**Protein differences between Theobroma cacao genotypes SCA 6 and ICS 1 in bean cotyledons**

Cocoa bean cotyledons store proteins, starch and fat, and their enzyme content can shape the flavour precursors formed during fermentation. Freeze-dried, defatted cotyledons from two cocoa genotypes, SCA 6 and ICS 1, were compared by label-free shotgun proteomics.

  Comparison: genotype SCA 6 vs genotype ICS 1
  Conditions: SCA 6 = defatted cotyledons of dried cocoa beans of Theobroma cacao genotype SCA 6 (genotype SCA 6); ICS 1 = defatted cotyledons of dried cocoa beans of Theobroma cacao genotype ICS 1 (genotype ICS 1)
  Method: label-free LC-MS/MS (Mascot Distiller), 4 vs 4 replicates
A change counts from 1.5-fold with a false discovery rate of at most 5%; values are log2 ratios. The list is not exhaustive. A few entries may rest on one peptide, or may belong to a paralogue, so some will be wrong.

Of 428 proteins compared, 24 were higher and 31 lower in “SCA 6” than in “ICS 1”.

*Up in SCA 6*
  Thecc1EG025391t1 – Beta-amylase 6 — +2.3, 4/4 agree
  Thecc1EG026543t1 – Lipoxygenase 1 — +1.7, 4/4 agree
  Thecc1EG030320t1 – Ethylene-forming enzyme — +1.6, 4/4 agree
  Thecc1EG038931t1 – Xyloglucan endotransglycosylase 6 — +1.5, 4/4 agree
  Thecc1EG042578t1 – S-adenosyl-L-methionine-dependent methyltransferases superfamily protein — +1.3, 4/4 agree
  Thecc1EG040975t1 – Alpha/beta-Hydrolases superfamily protein — +1.3, 4/4 agree
  Thecc1EG006498t1 – Basic chitinase — +1.1, 4/4 agree
  Thecc1EG047098t1 – Uncharacterized protein — +1.0, 4/4 agree
  Thecc1EG029392t1 – Glutathione S-transferase family protein — +0.9, 4/4 agree
  Thecc1EG021525t1 – Guanosine nucleotide diphosphate dissociation inhibitor 1 — +0.9, 4/4 agree
  Thecc1EG030354t1 – Fumarylacetoacetase — +0.9, 4/4 agree
  Thecc1EG001952t1 – Glutathione S-transferase PHI 9 — +0.9, 4/4 agree
  Thecc1EG000440t1 – Aminopeptidase P1 — +0.9, 4/4 agree
  Thecc1EG019909t2 – Carrot EP3-3 chitinase — +0.8, 4/4 agree
  Thecc1EG043707t1 – Anti-oxidant 1 — +0.8, 4/4 agree
  Thecc1EG042584t1 – S-adenosyl-L-methionine-dependent methyltransferases superfamily protein — +0.7, 4/4 agree
  Thecc1EG030072t1 – NADP-binding Rossmann-fold superfamily protein — +0.7, 4/4 agree
  Thecc1EG005989t1 – 20S proteasome alpha subunit C1 — +0.7, 4/4 agree
  Thecc1EG024196t1 – Basic transcription factor 3 — +0.7, 4/4 agree
  Thecc1EG019694t1 – Vacuolar sorting receptor — +0.6, 4/4 agree
  Thecc1EG012662t1 – 21 kDa seed protein — +0.6, 4/4 agree
  Thecc1EG015253t1 – RNA binding Plectin/S10 domain-containing protein — +0.6, 4/4 agree
  Thecc1EG029247t1 – Proteasome subunit alpha type-5-A — +0.6, 4/4 agree
  Thecc1EG012673t1 – 21 kDa seed protein — +0.6, 4/4 agree

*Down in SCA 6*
  Thecc1EG021639t1 – PEBP (phosphatidylethanolamine-binding protein) — -1.4, 4/4 agree
  Thecc1EG036938t1 – Aldolase-type TIM barrel family protein — -1.2, 4/4 agree
  Thecc1EG037335t3 – Aminopeptidase M1 — -1.0, 4/4 agree
  Thecc1EG021820t1 – Tau class glutathione transferase GSTU45 — -1.0, 4/4 agree
  Thecc1EG038258t1 – Molybdenum cofactor sulfurase family protein — -1.0, 4/4 agree
  Thecc1EG047057t1 – Cystathionine beta-synthase — -1.0, 4/4 agree
  Thecc1EG019372t1 – Bifunctional inhibitor/lipid-transfer protein/seed storage 2S albumin — -1.0, 4/4 agree
  Thecc1EG037345t1 – 17.6 kDa class II heat shock protein — -1.0, 4/4 agree
  Thecc1EG034339t1 – Dehydrin 2, putative — -1.0, 4/4 agree
  Thecc1EG010364t2 – Carbonic anhydrase 2, CA2 — -0.9, 4/4 agree
  Thecc1EG022506t1 – Monodehydroascorbate reductase, seedling isozyme — -0.9, 4/4 agree
  Thecc1EG007715t1 – Succinyl-CoA ligase, alpha subunit — -0.9, 4/4 agree
  Thecc1EG014683t1 – Hydroxysteroid dehydrogenase 1 — -0.8, 4/4 agree
  Thecc1EG001141t1 – Lipase/lipooxygenase, PLAT/LH2 family protein — -0.8, 4/4 agree
  Thecc1EG027146t1 – HSP20-like chaperones superfamily protein — -0.8, 4/4 agree
  Thecc1EG025860t2 – Uncharacterized protein — -0.8, 4/4 agree
  Thecc1EG029913t1 – Alpha/beta-Hydrolases superfamily protein — -0.8, 4/4 agree
  Thecc1EG008111t1 – Polyketide cyclase/dehydrase and lipid transport superfamily protein — -0.8, 4/4 agree
  Thecc1EG006540t1 – RS-norcoclaurine 6-O-methyltransferase — -0.7, 4/4 agree
  Thecc1EG005507t1 – N-terminal nucleophile aminohydrolases — -0.7, 4/4 agree
  Thecc1EG041496t1 – Stress responsive A/B Barrel Domain — -0.7, 4/4 agree
  Thecc1EG037611t1 – UDP-Glycosyltransferase superfamily protein — -0.7, 4/4 agree
  Thecc1EG015982t1 – Small heat shock protein, putative — -0.7, 4/4 agree
  Thecc1EG021084t1 – Pyruvate orthophosphate dikinase — -0.6, 4/4 agree
  Thecc1EG021086t1 – Pyruvate orthophosphate dikinase — -0.6, 4/4 agree
  Thecc1EG034390t1 – Catalase 2 — -0.6, 4/4 agree
  Thecc1EG026193t1 – Threonine aldolase 1 — -0.6, 4/4 agree
  Thecc1EG014329t1 – Reversibly glycosylated polypeptide 3 — -0.6, 4/4 agree
  Thecc1EG012037t1 – Aldehyde dehydrogenase family 2 member B4 — -0.6, 4/4 agree
  Thecc1EG041871t1 – Osmotin-like protein — -0.6, 4/4 agree
  Thecc1EG031744t1 – Class I glutamine amidotransferase-like superfamily protein — -0.6, 4/4 agree

Beta-amylase 6, which releases maltose from starch, stands out as higher in SCA 6, as do lipoxygenase 1 and ethylene-forming enzyme. Small heat shock proteins, a dehydrin and a PEBP-family protein are lower in SCA 6, which suggests the two genotypes differ in seed stress and desiccation proteins. Growing conditions of the source trees may contribute alongside genotype.